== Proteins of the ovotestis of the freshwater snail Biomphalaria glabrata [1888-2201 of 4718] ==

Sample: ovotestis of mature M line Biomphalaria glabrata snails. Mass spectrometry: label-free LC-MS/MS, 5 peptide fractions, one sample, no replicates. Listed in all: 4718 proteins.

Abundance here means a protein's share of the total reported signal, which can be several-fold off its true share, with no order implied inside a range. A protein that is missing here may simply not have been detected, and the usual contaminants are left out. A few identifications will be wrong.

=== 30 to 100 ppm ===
gene or accession	protein
106050305	WD_REPEATS_REGION domain-containing protein
106050709	A_deaminase_N domain-containing protein
106050930	Matrin-type domain-containing protein
106051091	Poly(U)-specific endoribonuclease
106051377	GRIP domain-containing protein
106051503	Thioredoxin domain-containing protein
106051554	Uncharacterized protein
106051566	Protein FAM136A
106051745	Stabilizer of axonemal microtubules 2
106051784	Acyl-CoA_dh_1 domain-containing protein
106051827	Uncharacterized protein
106051831	CDK5 regulatory subunit-associated protein 3-like
106051925	SUMO-activating enzyme subunit
106052325	Laminin N-terminal domain-containing protein
106052461	Ubiquitin-fold modifier-conjugating enzyme 1
106052777	Uncharacterized protein
106052781	Uncharacterized protein
106052849	CSN8_PSD8_EIF3K domain-containing protein
106052964	BTB domain-containing protein
106053153	ADK_lid domain-containing protein
106053206	2Fe-2S ferredoxin-type domain-containing protein
106053387	RCR-type E3 ubiquitin transferase
106053427	Glutathione transferase
106053486	Glyco_hydro_81 domain-containing protein
106053535	Dynamin-type G domain-containing protein
106053669	Acetoacetyl-CoA synthetase
106053986	28S ribosomal protein S30, mitochondrial
106054046	Globin
106054058	Imidazolonepropionate hydrolase
106054134	COMM domain-containing protein
106054164	VWFA domain-containing protein
106054248	Uncharacterized protein
106054434	SH3 domain-containing protein
106054493	Cytochrome P450
106054682	LIM zinc-binding domain-containing protein
106055033	Epimerase domain-containing protein
106055200	Uncharacterized protein
106055298	Coiled-coil domain-containing protein 6
106055351	Eukaryotic translation initiation factor 5
106055358	KIF-binding protein
106055675	Coiled-coil domain-containing protein 39
106055680	NADH dehydrogenase [ubiquinone] 1 beta subcomplex subunit 10
106056099	RNA helicase
106056100	GH10 domain-containing protein
106056132	Uncharacterized protein
106056187	Uncharacterized protein
106056287	PI31_Prot_N domain-containing protein
106056418	sphingomyelin phosphodiesterase
106056448	Amidase domain-containing protein
106056744	Endonuclease
106056793	E2 ubiquitin-conjugating enzyme
106056896	DAO domain-containing protein
106057036	Molybdopterin molybdenumtransferase
106057054	Ubiquinone biosynthesis monooxygenase COQ6, mitochondrial
106057224	Retinol dehydrogenase 13-like
106057235	Adenylosuccinate synthetase
106057259	B30.2/SPRY domain-containing protein
106057317	OCIA domain-containing protein
106057325	Scavenger receptor class B member 1
106057466	Thioredoxin domain-containing protein
106057632	Uncharacterized protein LOC106057632
106057708	Amine oxidase
106057778	Methyltransf_11 domain-containing protein
106057913	NDK domain-containing protein
106057961	Glutaminyl-peptide cyclotransferase
106058132	Probable transcriptional regulatory protein Teth514_1449
106058229	Dolichol-phosphate mannosyltransferase subunit 1
106058288	Uncharacterized protein LOC106058288 isoform X2
106058310	J domain-containing protein
106058406	Alpha-L-fucosidase
106058437	LRRcap domain-containing protein
106058597	DDRGK domain-containing protein 1
106058603	Uncharacterized protein
106058711	Sulfatase domain-containing protein
106058772	3-oxoacyl-[acyl-carrier-protein] reductase FabG-like
106058942	F5/8 type C domain-containing protein
106059610	Iso_dh domain-containing protein
106059623	Uncharacterized protein
106059807	EGF-like domain-containing protein
106059919	Malonyl-CoA decarboxylase, mitochondrial-like isoform X3
106060091	Galectin
106060277	Nicastrin
106060352	Ig-like domain-containing protein
106060362	Carbonate dehydratase IV
106060370	Succinate dehydrogenase [ubiquinone] cytochrome b small subunit
106061007	Uncharacterized protein
106061172	L-fucose mutarotase
106061176	Uncharacterized protein
106061328	PALP domain-containing protein
106061585	Guanine nucleotide-binding protein subunit gamma
106061706	ENTH domain-containing protein
106061815	Phosphomannomutase
106061970	3-oxoacyl-[acyl-carrier-protein] reductase
106061980	WD_REPEATS_REGION domain-containing protein
106062266	C2H2-type domain-containing protein
106062280	Laminin EGF-like domain-containing protein
106062503	CoA carboxyltransferase C-terminal domain-containing protein
106062520	Gln_synt_b-grasp domain-containing protein
106062524	3-hydroxyisobutyryl-CoA hydrolase, mitochondrial
106062830	Uncharacterized protein
106062921	Alpha-2-macroglobulin RAP C-terminal domain-containing protein
106062995	VWFC domain-containing protein
106063088	Uncharacterized protein
106063223	Sialate O-acetylesterase domain-containing protein
106063592	WD_REPEATS_REGION domain-containing protein
106063645	3-hydroxy-3-methylglutaryl coenzyme A synthase
106063838	VHS domain-containing protein
106063854	OBG-type G domain-containing protein
106063883	ZnF_CDGSH domain-containing protein
106063897	Protein furry
106063948	Uncharacterized protein
106064043	Arf-GAP domain-containing protein
106064360	Transcription elongation factor
106064411	Acyl-CoA_dh_N domain-containing protein
106064420	Snurportin-1
106064537	Tartrate-resistant acid phosphatase type 5
106064618	CHAT domain-containing protein
106064764	Mitochondrial dicarboxylate carrier
106065054	ZP domain-containing protein
106065576	Fibrinogen C-terminal domain-containing protein
106065607	Uncharacterized protein
106065638	Non-specific serine/threonine protein kinase
106065677	Protein CDV3 homolog
106065940	Intraflagellar transport protein 22 homolog
106066121	DNA-directed RNA polymerase subunit beta
106066192	RNA transcription, translation and transport factor protein
106066288	RRM domain-containing protein
106066513	DMAP_binding domain-containing protein
106066531	RNA-binding protein spenito-like
106066532	Non-specific serine/threonine protein kinase
106066691	Leucine carboxyl methyltransferase 1
106066705	Deoxyuridine 5-triphosphate nucleotidohydrolase
106066759	Peptidase_M13_N domain-containing protein
106066801	Importin subunit alpha
106066873	Translation initiation factor eIF2B subunit beta
106067091	B30.2/SPRY domain-containing protein
106067585	MHD domain-containing protein
106067602	Laminin EGF-like domain-containing protein
106067714	BTB domain-containing protein
106067756	TPR_REGION domain-containing protein
106067859	ThiF domain-containing protein
106068020	Citrate transport protein
106068099	Serine/threonine-protein phosphatase
106068560	Bis(5-nucleosyl)-tetraphosphatase [asymmetrical]
106068640	Signal transducing adapter molecule 1
106068684	Cytochrome P450
106068921	Nucleoporin Nup133/Nup155-like N-terminal domain-containing protein
106068967	Uncharacterized protein
106069141	Cytochrome c oxidase subunit
106069168	L-fuconate dehydratase
106069212	Cellulase
106069280	DDE_Tnp_1_7 domain-containing protein
106069304	RRM domain-containing protein
106069428	Asparagine synthetase [glutamine-hydrolyzing]
106069454	Thioredoxin domain-containing protein 12-like
106069971	Integrin_alpha2 domain-containing protein
106070048	DM10 domain-containing protein
106070106	Choline dehydrogenase
106070180	Coiled-coil domain-containing protein 22 homolog
106070452	Terpene cyclase/mutase family member
106070517	GPI transamidase component PIG-S
106070891	Uncharacterized protein
106070973	Formimidoyltetrahydrofolate cyclodeaminase
106071023	Lipoxygenase domain-containing protein
106071129	GCS light chain
106071196	PhetRS_B1 domain-containing protein
106071220	PX domain-containing protein
106071242	U6 snRNA-associated Sm-like protein LSm4
106071430	LolA-like domain-containing protein
106071492	C-type lectin domain-containing protein
106071500	Protein kinase C
106071754	DNA topoisomerase
106071758	Uncharacterized protein
106071854	H15 domain-containing protein
106071973	Uncharacterized protein
106072251	C2 domain-containing protein
106072652	UBA domain-containing protein
106072736	Cellulase
106072830	WD_REPEATS_REGION domain-containing protein
106072931	Uncharacterized protein
106073092	Integrin_alpha2 domain-containing protein
106073277	Uncharacterized protein
106073346	Serine/arginine-rich splicing factor 7-like isoform X1
106073366	28S ribosomal protein S18c, mitochondrial
106073395	Peptidase_M13_N domain-containing protein
106073445	C-type lectin domain-containing protein
106073819	Uncharacterized protein
106073870	Leucyl-tRNA synthetase
106073871	NADH dehydrogenase [ubiquinone] 1 beta subcomplex subunit 8, mitochondrial-like
106074107	RRM domain-containing protein
106074172	RanBD1 domain-containing protein
106074278	Uncharacterized protein
106074296	AAA domain-containing protein
106074605	Mannosyl-oligosaccharide glucosidase
106074697	CCR4-NOT transcription complex subunit 1
106074709	Enoyl-CoA hydratase domain-containing protein 3, mitochondrial
106074787	Exonuclease domain-containing protein
106074892	Beta-lactamase domain-containing protein
106075035	SEC7 domain-containing protein
106075036	Small ribosomal subunit protein mS29
106075187	Syntaxin-binding protein 1
106075199	Fucolectin tachylectin-4 pentraxin-1 domain-containing protein
106075237	GrpE protein homolog
106075349	Tubulin--tyrosine ligase-like protein 12 SET-like domain-containing protein
106076087	50S ribosomal protein L7/L12
106076285	Eukaryotic translation initiation factor 5B
106076353	ATP-binding cassette sub-family G member 2
106076708	Hsp90 chaperone protein kinase-targeting subunit
106076716	GMC_OxRdtase_N domain-containing protein
106076724	Isobutyryl-CoA dehydrogenase, mitochondrial
106076858	alanine transaminase
106076945	Nop domain-containing protein
106077172	Vesicle-fusing ATPase
106077223	Ornithine carbamoyltransferase, mitochondrial
106077293	C2H2-type domain-containing protein
106077480	Enkurin domain-containing protein
106077586	BACK domain-containing protein
106077688	Stereocilin LRR domain-containing protein
106077893	Protein kinase domain-containing protein
106077913	Cytochrome P450
106077956	CAAX prenyl protease
106077986	LIM zinc-binding domain-containing protein
106078177	BIG2 domain-containing protein
106078209	Aldolase_II domain-containing protein
106078287	WD_REPEATS_REGION domain-containing protein
106078303	AIG1-type G domain-containing protein
106078321	L-dopachrome isomerase
106078474	TFCD_C domain-containing protein
106078519	MIF4G domain-containing protein
106078668	J domain-containing protein
106078724	NEDD8-activating enzyme E1 regulatory subunit
106078840	Serine/threonine protein phosphatase 2A regulatory subunit
106078874	Uncharacterized protein
106079177	Charged multivesicular body protein 4b-like
106079184	Isochorismatase domain-containing protein
106079248	Sel1 repeat family protein
106079450	Glyco_18 domain-containing protein
106079517	Programmed cell death protein 5
106079524	Transferrin-like domain-containing protein
106079528	V-type proton ATPase subunit
106079540	Non-specific serine/threonine protein kinase
106079676	oxaloacetate tautomerase
106079752	GMC_OxRdtase_N domain-containing protein
106079802	Apextrin C-terminal domain-containing protein
106079865	Uncharacterized protein
106079909	Coiled-coil domain-containing protein 93
106080107	Structural maintenance of chromosomes protein
106080114	Protein kinase domain-containing protein
106080316	SURF1-like protein
A0A2C9JBG6	Glutathione peroxidase
A0A2C9JE02	HTH La-type RNA-binding domain-containing protein
A0A2C9JFP8	RNA helicase
A0A2C9JGJ0	Mitochondrial 2-oxoglutarate/malate carrier protein
A0A2C9JGW8	PDZ and LIM domain protein Zasp
A0A2C9JH41	RCC1-like domain-containing protein
A0A2C9JHJ8	Epidermal growth factor receptor substrate 15-like 1
A0A2C9JIF8	Peptidyl-prolyl cis-trans isomerase
A0A2C9JJ55	Fumarate hydratase
A0A2C9JJF7	Carn_acyltransf domain-containing protein
A0A2C9JJH2	FYVE-type domain-containing protein
A0A2C9JKD7	EF-hand domain-containing protein 1
A0A2C9JLC5	SH3 domain-containing protein
A0A2C9JME0	Uncharacterized protein
A0A2C9JNQ2	Proton channel OtopLc-like isoform X3
A0A2C9JNS6	WASH complex subunit 4
A0A2C9JQJ2	Protein kinase C
A0A2C9JQM5	FH2 domain-containing protein
A0A2C9JQY4	Oxysterol-binding protein
A0A2C9JRS7	Hepatocyte growth factor-regulated tyrosine kinase substrate
A0A2C9JTX1	Hydroxymethylbilane synthase
A0A2C9JUZ8	RanGAP1_C domain-containing protein
A0A2C9JV56	E3 ubiquitin-protein ligase TRIP12
A0A2C9JVH1	Importin N-terminal domain-containing protein
A0A2C9JW64	Ras-related protein Rab-35
A0A2C9JWC1	Sestrin
A0A2C9K239	Alpha-methylacyl-CoA racemase
A0A2C9K2B0	DZF domain-containing protein
A0A2C9K2W3	RRM domain-containing protein
A0A2C9K3Z4	Gln-synt_C domain-containing protein
A0A2C9K5I9	Mitochondrial import inner membrane translocase subunit TIM50
A0A2C9K680	ATP-binding cassette sub-family F member 2
A0A2C9K802	Cytochrome b5 heme-binding domain-containing protein
A0A2C9KAI4	Protein kinase domain-containing protein
A0A2C9KBI0	Golgin subfamily A member 6-like protein 25 isoform X1
A0A2C9KBL2	E3 ubiquitin-protein ligase CBL
A0A2C9KEI0	EGF-like domain-containing protein
A0A2C9KF31	Coatomer subunit zeta
A0A2C9KIV9	ER membrane protein complex subunit 2
A0A2C9KQN6	PABS domain-containing protein
A0A2C9KS55	Pyridoxal 5-phosphate synthase
A0A2C9KTB9	AMP-binding domain-containing protein
A0A2C9KUT1	SCP domain-containing protein
A0A2C9L1C6	Microtubule-associated protein Jupiter
A0A2C9L1Y6	NIPSNAP domain-containing protein
A0A2C9L2D6	Succinate dehydrogenase cytochrome b560 subunit, mitochondrial
A0A2C9L394	Uncharacterized protein
A0A2C9L8F9	ACT domain-containing protein
A0A2C9L9P3	Bcl-2 Bcl-2 homology region 1-3 domain-containing protein
A0A2C9L9S9	AMP-binding domain-containing protein
A0A2C9LCZ7	Golgin-84
A0A2C9LD99	Actin, cytoplasmic
A0A2C9LG61	Oxidation resistance protein 1
A0A2C9LHV6	Arrestin_C domain-containing protein
A0A2C9LIT3	GH16 domain-containing protein
A0A2C9LIZ6	RRM domain-containing protein
A0A2C9LLW6	Usp domain-containing protein
A0A2C9LYP3	DRBM domain-containing protein
A0A2C9M2X7	EF-hand domain-containing protein
A0A2C9M2Z1	AB hydrolase-1 domain-containing protein
A0A2C9M3W7	Thr_synth_N domain-containing protein
A0A2C9M524	Thiamine pyrophosphokinase
A0A2C9M906	PDZ domain-containing protein
KMO	Kynurenine 3-monooxygenase
W5VR85	Eukaryotic translation initiation factor 3